Title: Protein content of human SKOV-3 ovarian cancer cells grown as a 2D monolayer [1-418 of 1675]

SKOV-3 is a widely used human ovarian adenocarcinoma cell line. Here the cells were grown attached to plastic as a conventional two-dimensional monolayer, and whole-cell proteins were identified by mass spectrometry and ranked by spectral counts.

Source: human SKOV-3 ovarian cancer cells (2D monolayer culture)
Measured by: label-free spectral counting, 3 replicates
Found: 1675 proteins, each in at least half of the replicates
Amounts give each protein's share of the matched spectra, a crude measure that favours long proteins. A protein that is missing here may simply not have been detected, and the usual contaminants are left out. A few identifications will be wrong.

Rank	Symbol	Protein name	Amount (%)
1	ENO1	phosphopyruvate hydratase	1.4
2	NPM1	Nucleophosmin	0.83
3	ACTG1	Actin, cytoplasmic 2	0.77
4	HSPA8	Heat shock protein family A (Hsp70) member 8	0.76
5	PFN1	Profilin-1	0.72
6	HSPD1	60 kDa heat shock protein, mitochondrial	0.67
7	TAGLN2	Transgelin-2	0.66
8	AHNAK2	Protein AHNAK2	0.65
9	FLNA	Filamin-A	0.61
10	VCP	Transitional endoplasmic reticulum ATPase	0.6
11	HSPA5	Endoplasmic reticulum chaperone BiP	0.59
12	TPM3	Tropomyosin alpha-3 chain	0.57
13	TUBB4B	Tubulin beta-4B chain	0.52
14	HSPA9	Stress-70 protein, mitochondrial	0.52
15	ATP5F1B	ATP synthase F(1) complex subunit beta, mitochondrial	0.51
16	PKM	Pyruvate kinase	0.47
17	CALR	Calreticulin	0.46
18	LGALS1	Galectin-1	0.46
19	PDIA3	Protein disulfide-isomerase A3	0.46
20	HNRNPK	Heterogeneous nuclear ribonucleoprotein K	0.46
21	CFL1	Cofilin-1	0.42
22	LMNA	Prelamin-A/C	0.4
23	PPIAL4E/PPIAL4H/PPIAL4C/…	Peptidyl-prolyl cis-trans isomerase A-like 4E	0.4
24	PGK1/PGK2	Phosphoglycerate kinase 1	0.4
25	TPI1	Triosephosphate isomerase	0.38
26	NCL	Nucleolin	0.38
27	TMSB10	Thymosin beta-10	0.37
28	VCL	Vinculin	0.37
29	MYL6	Myosin light polypeptide 6	0.37
30	FLNB/FLNC	Filamin-B	0.36
31	KHSRP	Far upstream element-binding protein 2	0.36
32	H2BK1/H2BC12/H2BC12L/…	Histone H2B type 2-K1	0.35
33	P4HB	protein disulfide-isomerase	0.35
34	SPTAN1	Spectrin alpha chain, non-erythrocytic 1	0.34
35	STIP1	Stress-induced-phosphoprotein 1	0.32
36	EEF1A1	Elongation factor 1-alpha 1	0.32
37	ANXA1	Annexin A1	0.31
38	CAST	Calpastatin	0.29
39	TLN1/TLN2	Talin-1	0.29
40	KRT8/KRT71/KRT84/…	Keratin, type II cytoskeletal 8	0.29
41	HSPA1A/HSPA1B	Heat shock 70 kDa protein 1A	0.29
42	MYL12B/MYL12A/MYL9	Myosin regulatory light chain 12B	0.28
43	HNRNPH1	Heterogeneous nuclear ribonucleoprotein H1	0.28
44	YWHAZ	Tyrosine 3-monooxygenase/tryptophan 5-monooxygenase activation protein zeta	0.28
45	RPS12	Small ribosomal subunit protein eS12	0.28
46	MAP4	Microtubule-associated protein 4	0.28
47	YBX1	Y-box-binding protein 1	0.28
48	PRDX1	Peroxiredoxin-1	0.27
49	ANXA2P2	Putative annexin A2-like protein	0.27
50	HNRNPD	Heterogeneous nuclear ribonucleoprotein D0	0.26
51	HNRNPA2B1	Heterogeneous nuclear ribonucleoproteins A2/B1	0.26
52	HSPB1	Heat shock protein beta-1	0.26
53	PRKCSH	Glucosidase 2 subunit beta	0.26
54	PLIN3	Perilipin-3	0.25
55	CTSD	Cathepsin D	0.25
56	RPLP2	Large ribosomal subunit protein P2	0.24
57	CAPG	Macrophage-capping protein	0.24
58	RRBP1	Ribosome binding protein 1	0.24
59	ITGB1	Integrin beta	0.24
60	A1BG	Alpha-1B-glycoprotein	0.23
61	ERP29	Endoplasmic reticulum resident protein 29	0.23
62	TPM4	Tropomyosin alpha-4 chain	0.23
63	EPPK1/PLEC	Epiplakin	0.23
64	FUBP1	Far upstream element-binding protein 1	0.23
65	HNRNPA1/HNRNPA1L2	Heterogeneous nuclear ribonucleoprotein A1	0.22
66	MIF	Macrophage migration inhibitory factor	0.22
67	S100A11	Protein S100-A11	0.22
68	MAP1B/MAP1A	Microtubule-associated protein 1B	0.22
69	RPS21	Small ribosomal subunit protein eS21	0.21
70	SRSF1	Serine/arginine-rich splicing factor 1	0.21
71	PSMC3	26S proteasome regulatory subunit 6A	0.21
72	CNN3	Calponin-3	0.21
73	NAP1L1	Nucleosome assembly protein 1 like 1	0.21
74	SYNCRIP	Heterogeneous nuclear ribonucleoprotein Q	0.21
75	PARK7	Parkinson disease protein 7	0.21
76	EIF5A/EIF5AL1	Eukaryotic translation initiation factor 5A-1	0.21
77	TUBA3C/TUBA3D/TUBA3E/…	Tubulin alpha-3C chain	0.21
78	PABPC1	Polyadenylate-binding protein	0.21
79	HDGF	Hepatoma-derived growth factor	0.21
80	SFPQ	Splicing factor, proline- and glutamine-rich	0.2
81	PSAP	Prosaposin	0.2
82	MDH2	Malate dehydrogenase, mitochondrial	0.19
83	ANXA5	Annexin A5	0.19
84	HMGB1P1/HMGB1	High mobility group protein B1-like 1	0.19
85	MSN	Moesin	0.19
86	ATP5PD	ATP synthase peripheral stalk subunit d, mitochondrial	0.19
87	VDAC1	Non-selective voltage-gated ion channel VDAC1	0.19
88	LAMC1	Laminin subunit gamma-1	0.19
89	CAVIN1	Caveolae-associated protein 1	0.18
90	CTTN	Src substrate cortactin	0.18
91	LDHA	Lactate dehydrogenase A	0.18
92	HNRNPCL2/HNRNPCL3	Heterogeneous nuclear ribonucleoprotein C-like 2	0.18
93	BASP1	Brain acid soluble protein 1	0.18
94	GSTP1	Glutathione S-transferase P	0.18
95	HNRNPM	Heterogeneous nuclear ribonucleoprotein M	0.18
96	TMSB4X	Thymosin beta-4	0.18
97	EEF1D	Elongation factor 1-delta	0.18
98	KRT7/KRT72	Keratin, type II cytoskeletal 7	0.17
99	TRIM28	Transcription intermediary factor 1-beta	0.17
100	UBAP2L	Ubiquitin-associated protein 2-like	0.17
101	TUBB8B/TUBB/TUBB1	Tubulin beta 8B	0.17
102	NASP	Nuclear autoantigenic sperm protein	0.17
103	G3BP1	G3BP stress granule assembly factor 1	0.17
104	HYOU1	Hypoxia up-regulated protein 1	0.17
105	HSP90B1/HSP90B2P	Endoplasmin	0.17
106	MT2A	Metallothionein-2	0.17
107	ECHS1	Enoyl-CoA hydratase, mitochondrial	0.16
108	TNKS1BP1	182 kDa tankyrase-1-binding protein	0.16
109	LASP1	LIM and SH3 domain protein 1	0.16
110	PPA1	Inorganic pyrophosphatase	0.16
111	ATP5F1A	ATP synthase F(1) complex subunit alpha, mitochondrial	0.16
112	NME2P1/NME2	Putative nucleoside diphosphate kinase	0.16
113	AKR1C4/AKR1C3	Aldo-keto reductase family 1 member C4	0.15
114	NSFL1C	NSFL1 cofactor p47	0.15
115	MYH9/MYH10/MYH14	Myosin-9	0.15
116	PRDX5	Peroxiredoxin-5, mitochondrial	0.15
117	TMPO	Lamina-associated polypeptide 2, isoform alpha	0.15
118	SF3B2	Splicing factor 3B subunit 2	0.15
119	CDV3	Protein CDV3 homolog	0.14
120	ANXA4	Annexin A4	0.14
121	TPD52L2	Tumor protein D54	0.14
122	STOML2	Stomatin-like protein 2, mitochondrial	0.14
123	S100A6	Protein S100-A6	0.14
124	EIF4H	Eukaryotic translation initiation factor 4H	0.14
125	LRRFIP1/LRRFIP2	Leucine-rich repeat flightless-interacting protein 1	0.14
126	SERBP1	SERPINE1 mRNA-binding protein 1	0.14
127	FABP5P3/FABP5	Putative fatty acid-binding protein 5-like protein 3	0.14
128	EZR	Ezrin	0.14
129	GLO1	Lactoylglutathione lyase	0.14
130	HSD17B10	3-hydroxyacyl-CoA dehydrogenase type-2	0.14
131	CBR1	Carbonyl reductase [NADPH] 1	0.14
132	KRT18/KRT35	Keratin, type I cytoskeletal 18	0.14
133	CCT2	T-complex protein 1 subunit beta	0.14
134	PSMC5	Proteasome 26S subunit, ATPase 5	0.14
135	PEBP1	Phosphatidylethanolamine-binding protein 1	0.14
136	CCT5	T-complex protein 1 subunit epsilon	0.13
137	PA2G4	Proliferation-associated protein 2G4	0.13
138	TAGLN	Transgelin	0.13
139	CBX3	Chromobox protein homolog 3	0.13
140	LMNB1	Lamin-B1	0.13
141	MATR3	Matrin-3	0.13
142	PSMC4	26S proteasome regulatory subunit 6B	0.13
143	HSPE1	10 kDa heat shock protein, mitochondrial	0.13
144	DCTN2	Dynactin subunit 2	0.13
145	HSP90AA1/HSP90AA2P/HSP90AB4P/…	Heat shock protein HSP 90-alpha	0.13
146	PCBP1	Poly(rC)-binding protein 1	0.13
147	EEF1B2	Elongation factor 1-beta	0.13
148	PPP1R12B	Protein phosphatase 1 regulatory subunit 12B	0.13
149	RPSA	Small ribosomal subunit protein uS2	0.13
150	HNRNPL	Heterogeneous nuclear ribonucleoprotein L	0.12
151	PTBP1	Polypyrimidine tract binding protein 1	0.12
152	SRSF2/SRSF8	Serine/arginine-rich splicing factor 2	0.12
153	ALCAM	CD166 antigen	0.12
154	RAD23B	UV excision repair protein RAD23 homolog B	0.12
155	LRRC47	Leucine-rich repeat-containing protein 47	0.12
156	TPT1	Translationally-controlled tumor protein	0.12
157	CTSB	Cathepsin B	0.12
158	JPT1	Jupiter microtubule associated homolog 1	0.12
159	ETFA	Electron transfer flavoprotein subunit alpha, mitochondrial	0.12
160	CLIC1	Chloride intracellular channel protein 1	0.12
161	RCN1	Reticulocalbin-1	0.12
162	HNRNPF	Heterogeneous nuclear ribonucleoprotein F	0.12
163	H2AZ1	Histone H2A.Z	0.12
164	DUT	Deoxyuridine 5'-triphosphate nucleotidohydrolase, mitochondrial	0.12
165	CKAP4	Cytoskeleton-associated protein 4	0.12
166	CAPRIN1	Caprin-1	0.12
167	BTF3	Transcription factor BTF3	0.12
168	PFDN5	Prefoldin subunit 5	0.11
169	PSMC6	26S proteasome regulatory subunit 10B	0.11
170	AKAP12	A-kinase anchor protein 12	0.11
171	SOD1	Superoxide dismutase [Cu-Zn]	0.11
172	SNRPD2	Small nuclear ribonucleoprotein Sm D2	0.11
173	GDI2	Rab GDP dissociation inhibitor beta	0.11
174	TPD52	Tumor protein D52	0.11
175	NUCB1	Nucleobindin-1	0.11
176	HNRNPAB	Heterogeneous nuclear ribonucleoprotein A/B	0.11
177	AIMP1	Aminoacyl tRNA synthase complex-interacting multifunctional protein 1	0.11
178	ALDOC	Fructose-bisphosphate aldolase C	0.11
179	PIPSL/PSMD4	Putative PIP5K1A and PSMD4-like protein	0.11
180	EIF3G	Eukaryotic translation initiation factor 3 subunit G	0.11
181	JPT2	Jupiter microtubule associated homolog 2	0.11
182	ACIN1	Apoptotic chromatin condensation inducer in the nucleus	0.11
183	CACYBP	Calcyclin-binding protein	0.11
184	NACA	Nascent polypeptide-associated complex subunit alpha, muscle-specific form	0.11
185	TUFM	Elongation factor Tu, mitochondrial	0.11
186	WASHC2C	WASH complex subunit 2C	0.1
187	YAP1	Transcriptional coactivator YAP1	0.1
188	PPP1R1B	Protein phosphatase 1 regulatory subunit 1B	0.1
189	CMPK1	UMP-CMP kinase	0.1
190	NAP1L4	Nucleosome assembly protein 1 like 4	0.1
191	SH3GL1/SH3GL2	Endophilin-A2	0.1
192	SETSIP/SET	Protein SETSIP	0.1
193	TMOD3	Tropomodulin-3	0.1
194	HEXIM1	Protein HEXIM1	0.1
195	ASRGL1	Isoaspartyl peptidase/L-asparaginase	0.1
196	KTN1	Kinectin	0.1
197	RPLP1	Large ribosomal subunit protein P1	0.1
198	YWHAB	14-3-3 protein beta/alpha	0.1
199	DPYS/CRMP1/DPYSL3	Dihydropyrimidinase	0.1
200	PRDX6	Peroxiredoxin-6	0.1
201	CAPNS1	Calpain small subunit 1	0.1
202	HMGA1	High mobility group protein HMG-I/HMG-Y	0.099
203	H1-2	Histone H1.2	0.099
204	FH	Fumarate hydratase, mitochondrial	0.099
205	RUVBL1	RuvB-like 1	0.099
206	TXN	Thioredoxin	0.098
207	DBN1	Drebrin	0.096
208	EIF3J	Eukaryotic translation initiation factor 3 subunit J	0.096
209	SEPTIN9	Septin 9	0.096
210	NUP50	Nuclear pore complex protein Nup50	0.096
211	DDX17	Probable ATP-dependent RNA helicase DDX17	0.096
212	MYPN/PALLD	Myopalladin	0.096
213	PRDX3	Thioredoxin-dependent peroxide reductase, mitochondrial	0.096
214	STMN1	Stathmin	0.096
215	PRDX2	Peroxiredoxin-2	0.096
216	PDIA6	Protein disulfide-isomerase A6	0.096
217	NONO	Non-POU domain-containing octamer-binding protein	0.096
218	DPYSL2	Dihydropyrimidinase-related protein 2	0.096
219	TXNDC5	Thioredoxin domain-containing protein 5	0.093
220	FUS	RNA-binding protein FUS	0.093
221	EFHD2	EF-hand domain-containing protein D2	0.093
222	HDLBP	High density lipoprotein binding protein (Vigilin), isoform CRA_a	0.093
223	DFFA	DNA fragmentation factor subunit alpha	0.093
224	RANBP1	Ran-specific GTPase-activating protein	0.093
225	RTRAF	RNA transcription, translation and transport factor protein	0.093
226	SF1	Splicing factor 1	0.093
227	SF3A1	Splicing factor 3A subunit 1	0.09
228	LPP	LIM domain containing preferred translocation partner in lipoma	0.09
229	ZYX	Zyxin	0.09
230	SARNP	SAP domain-containing ribonucleoprotein	0.09
231	UBQLN1	Ubiquilin-1	0.09
232	CAPZA1	F-actin-capping protein subunit alpha-1	0.09
233	MAPRE1	Microtubule-associated protein RP/EB family member 1	0.09
234	SHTN1	Shootin-1	0.09
235	CKB	Creatine kinase B-type	0.09
236	TPR	Nucleoprotein TPR	0.09
237	PPIB	Peptidyl-prolyl cis-trans isomerase B	0.087
238	YBX3	Y-box-binding protein 3	0.087
239	NUTF2	Nuclear transport factor 2	0.087
240	H4C1	Histone H4	0.087
241	SLC25A10	Mitochondrial dicarboxylate carrier	0.087
242	RPS17	Small ribosomal subunit protein eS17	0.087
243	CRIP2	Cysteine-rich protein 2	0.087
244	BIN1/AMPH/BIN2	Myc box-dependent-interacting protein 1	0.087
245	SCP2	Sterol carrier protein 2	0.087
246	YWHAE	14-3-3 protein epsilon	0.087
247	CHMP5	Charged multivesicular body protein 5	0.087
248	HNRNPA3	Heterogeneous nuclear ribonucleoprotein A3	0.087
249	UBAP2	Ubiquitin-associated protein 2	0.087
250	ERH	Enhancer of rudimentary homolog	0.087
251	ATP5PO	ATP synthase peripheral stalk subunit OSCP, mitochondrial	0.087
252	ZNF185	Zinc finger protein 185	0.087
253	CAP1	Adenylyl cyclase-associated protein 1	0.085
254	C1QBP	Complement component 1 Q subcomponent-binding protein, mitochondrial	0.084
255	RPL23A	Large ribosomal subunit protein uL23	0.084
256	SKP1	S-phase kinase-associated protein 1	0.084
257	RPL7A	Large ribosomal subunit protein eL8	0.084
258	PGAM2/PGAM1/PGAM4	Phosphoglycerate mutase 2	0.084
259	ACTA2/ACTG2	Actin, aortic smooth muscle	0.084
260	ENAH	Protein enabled homolog	0.084
261	CCT6A	T-complex protein 1 subunit zeta	0.084
262	ITGAV	Integrin alpha-V	0.084
263	TCEA1	Transcription elongation factor A1	0.084
264	PSMA5	Proteasome subunit alpha type-5	0.084
265	EEA1	Early endosome antigen 1	0.082
266	PSMC1	26S proteasome regulatory subunit 4	0.082
267	LMNB2	Lamin-B2	0.081
268	MANF	Mesencephalic astrocyte-derived neurotrophic factor	0.081
269	ARHGDIA	Rho GDP-dissociation inhibitor 1	0.081
270	TPM1	Tropomyosin 1	0.081
271	S100A4	Protein S100-A4	0.081
272	ACO2	Aconitate hydratase, mitochondrial	0.081
273	TXLNA	Alpha-taxilin	0.081
274	HMGB2	High mobility group protein B2	0.081
275	RTCB	RNA-splicing ligase RtcB homolog	0.081
276	ST13/ST13P4/ST13P5	Hsc70-interacting protein	0.081
277	SNW1	SNW domain-containing protein 1	0.081
278	ATXN2L	Ataxin-2-like protein	0.081
279	TPM2	Tropomyosin beta chain	0.081
280	HSP90AB1/HSP90AB3P	Heat shock protein HSP 90-beta	0.081
281	PCMT1	Protein-L-isoaspartate O-methyltransferase	0.081
282	HNRNPUL2	Heterogeneous nuclear ribonucleoprotein U-like protein 2	0.081
283	PRRC2C	Protein PRRC2C	0.079
284	SRSF3	Serine/arginine-rich splicing factor 3	0.079
285	FKBP3	Peptidyl-prolyl cis-trans isomerase FKBP3	0.079
286	ELOB	Elongin-B	0.079
287	UBE2L5/UBE2L3	Ubiquitin-conjugating enzyme E2 L5	0.078
288	TCOF1	Treacle protein	0.078
289	RPS7	Small ribosomal subunit protein eS7	0.078
290	HNRNPH3	Heterogeneous nuclear ribonucleoprotein H3	0.078
291	TJP1	Tight junction protein 1	0.078
292	ANXA3	Annexin A3	0.078
293	CALD1	Caldesmon	0.076
294	CNBP	CCHC-type zinc finger nucleic acid binding protein	0.076
295	EIF1	Eukaryotic translation initiation factor 1	0.076
296	CRKL	Crk-like protein	0.076
297	HSPA4	Heat shock 70 kDa protein 4	0.075
298	PGLS	6-phosphogluconolactonase	0.075
299	PFN2	Profilin-2	0.075
300	CLIC4	Chloride intracellular channel protein 4	0.075
301	EPS8L2	Epidermal growth factor receptor kinase substrate 8-like protein 2	0.075
302	HINT1	Adenosine 5'-monophosphoramidase HINT1	0.075
303	ACAT1	Acetyl-CoA acetyltransferase, mitochondrial	0.075
304	PSME1	Proteasome activator complex subunit 1	0.075
305	KLC1	Kinesin light chain	0.075
306	ITGA6	Integrin alpha-6	0.075
307	PCNA	Proliferating cell nuclear antigen	0.073
308	RPAP3	RNA polymerase II-associated protein 3	0.073
309	CAVIN2	Caveolae-associated protein 2	0.073
310	EIF4B	Eukaryotic translation initiation factor 4B	0.073
311	CNN2	Calponin	0.073
312	RPS3	Ribosomal protein S3	0.073
313	DHFR/DHFR2	Dihydrofolate reductase	0.073
314	TARDBP	TAR DNA binding protein	0.073
315	SRRM2	Serine/arginine repetitive matrix protein 2	0.073
316	SERPINH1	Serpin H1	0.073
317	COX5A	Cytochrome c oxidase subunit 5A, mitochondrial	0.073
318	PIN1P1/PIN1	Putative PIN1-like protein	0.073
319	EWSR1	RNA-binding protein EWS	0.073
320	ELAVL2	ELAV-like protein	0.073
321	ALYREF	THO complex subunit 4	0.073
322	STAU1	Double-stranded RNA-binding protein Staufen homolog 1	0.072
323	VDAC2	Non-selective voltage-gated ion channel VDAC2	0.072
324	C3	Complement C3	0.072
325	FUBP3	Far upstream element-binding protein 3	0.07
326	TTC1	Tetratricopeptide repeat protein 1	0.07
327	RPS28	Small ribosomal subunit protein eS28	0.07
328	FIP1L1	Pre-mRNA 3'-end-processing factor FIP1	0.07
329	ATP5PF	ATP synthase peripheral stalk subunit F6, mitochondrial	0.07
330	CSTF2	Cleavage stimulation factor subunit 2	0.07
331	SQSTM1	Sequestosome-1	0.07
332	SAFB	Scaffold attachment factor B1	0.07
333	RPS3A	Ribosomal protein S3A	0.07
334	PDHB	Pyruvate dehydrogenase E1 component subunit beta, mitochondrial	0.07
335	HSPA4L/HSPH1	Heat shock 70 kDa protein 4L	0.069
336	SPTBN1	Spectrin beta chain, non-erythrocytic 1	0.067
337	ANP32CP/ANP32D/ANP32A	Putative uncharacterized protein ANP32CP	0.067
338	AK2	Adenylate kinase 2, mitochondrial	0.067
339	CDA	Cytidine deaminase	0.067
340	LUC7L2	Putative RNA-binding protein Luc7-like 2	0.067
341	GRPEL1	GrpE protein homolog 1, mitochondrial	0.067
342	U2AF2	Splicing factor U2AF 65 kDa subunit	0.067
343	NNMT	Nicotinamide N-methyltransferase	0.067
344	STRAP	Serine-threonine kinase receptor-associated protein	0.067
345	SLC3A2	Amino acid transporter heavy chain SLC3A2	0.067
346	GORASP2	Golgi reassembly-stacking protein 2	0.067
347	AKR1A1	Aldo-keto reductase family 1 member A1	0.067
348	UBE2V2	Ubiquitin-conjugating enzyme E2 variant 2	0.067
349	YWHAQ	14-3-3 protein theta	0.067
350	NELFE	Negative elongation factor E	0.067
351	NUDC	Nuclear migration protein nudC	0.067
352	HCFC1/HCFC2	Host cell factor 1	0.067
353	FKBP1A	Peptidyl-prolyl cis-trans isomerase FKBP1A	0.067
354	CLIP1	CAP-Gly domain-containing linker protein 1	0.067
355	COTL1	Coactosin-like protein	0.067
356	UGDH	UDP-glucose 6-dehydrogenase	0.067
357	SSB	Lupus La protein	0.067
358	CNPY2	Protein canopy homolog 2	0.067
359	SOD2	Superoxide dismutase [Mn], mitochondrial	0.067
360	EPB41L2	Erythrocyte membrane protein band 4.1 like 2	0.067
361	PTGES3	Prostaglandin E synthase 3	0.067
362	TXNDC12	Thioredoxin domain-containing protein 12	0.067
363	GNB1	G protein subunit beta 1	0.067
364	MVP	Major vault protein	0.067
365	RPS8	Small ribosomal subunit protein eS8	0.067
366	PDIA4	Protein disulfide-isomerase A4	0.067
367	NUMA1	Nuclear mitotic apparatus protein 1	0.064
368	RPL12	Large ribosomal subunit protein uL11	0.064
369	NUFIP2	FMR1-interacting protein NUFIP2	0.064
370	DDAH2	Putative hydrolase DDAH2	0.064
371	PIR	Pirin	0.064
372	PDLIM1	PDZ and LIM domain protein 1	0.064
373	TRA2B	Transformer-2 protein homolog beta	0.064
374	GTF2F1	General transcription factor IIF subunit 1	0.064
375	DENR	Density-regulated protein	0.064
376	GLRX3	Glutaredoxin-3	0.064
377	SGTA	Small glutamine-rich tetratricopeptide repeat-containing protein alpha	0.064
378	AHCY	Adenosylhomocysteinase	0.064
379	CCN1	CCN family member 1	0.064
380	HADHA	Trifunctional enzyme subunit alpha, mitochondrial	0.064
381	DNAJB1	DnaJ homolog subfamily B member 1	0.064
382	HNRNPR	Heterogeneous nuclear ribonucleoprotein R	0.064
383	SRP14	Signal recognition particle 14 kDa protein	0.064
384	ACTN2	Actinin alpha 2	0.064
385	RPL8	Large ribosomal subunit protein uL2	0.064
386	SFN	14-3-3 protein sigma	0.064
387	NUP153	Nuclear pore complex protein Nup153	0.061
388	SMAP	Small acidic protein	0.061
389	TBCA	Tubulin-specific chaperone A	0.061
390	NUCKS1	Nuclear ubiquitous casein and cyclin-dependent kinase substrate 1	0.061
391	HINT2	Adenosine 5'-monophosphoramidase HINT2	0.061
392	B2M	Beta-2-microglobulin	0.061
393	TKT	Transketolase	0.061
394	SH3BGRL	Adapter SH3BGRL	0.061
395	HLA-H/HLA-A	Putative HLA class I histocompatibility antigen, alpha chain H	0.061
396	MARCKS	Myristoylated alanine-rich C-kinase substrate	0.061
397	LIMA1	LIM domain and actin-binding protein 1	0.061
398	CANX	Calnexin	0.061
399	PRDX4	Peroxiredoxin-4	0.061
400	PAK3/PAK2	Serine/threonine-protein kinase PAK 3	0.061
401	LRRC59	Leucine-rich repeat-containing protein 59	0.061
402	MTHFD1	C-1-tetrahydrofolate synthase, cytoplasmic	0.061
403	RPS2	Small ribosomal subunit protein uS5	0.061
404	RBM8A	RNA-binding protein 8A	0.061
405	THRAP3	Thyroid hormone receptor-associated protein 3	0.061
406	LDHC	L-lactate dehydrogenase	0.061
407	CDC5L	Cell division cycle 5-like protein	0.061
408	UBA1	Ubiquitin-like modifier-activating enzyme 1	0.061
409	PNP	Purine nucleoside phosphorylase	0.061
410	LGALS3	Galectin-3	0.061
411	PDXK	Pyridoxal kinase	0.061
412	RAD23A	UV excision repair protein RAD23 homolog A	0.058
413	HNRNPDL	Heterogeneous nuclear ribonucleoprotein D-like	0.058
414	ABI1	Abl interactor 1	0.058
415	SNRPB2/SNRPA	U2 small nuclear ribonucleoprotein B''	0.058
416	IL18	Interleukin-18	0.058
417	CDC37	Hsp90 co-chaperone Cdc37	0.058
418	GLOD4	Glyoxalase domain-containing protein 4	0.058

The top of the list is dominated by cytoskeletal proteins (actin, filamins, tropomyosin, profilin, cofilin, tubulin), glycolytic enzymes such as enolase, pyruvate kinase and triosephosphate isomerase, and chaperones including HSPA8, HSPD1 and BiP, as expected for a proliferating epithelial cancer line. Spectral counts favour large and abundant proteins, so ranks are approximate.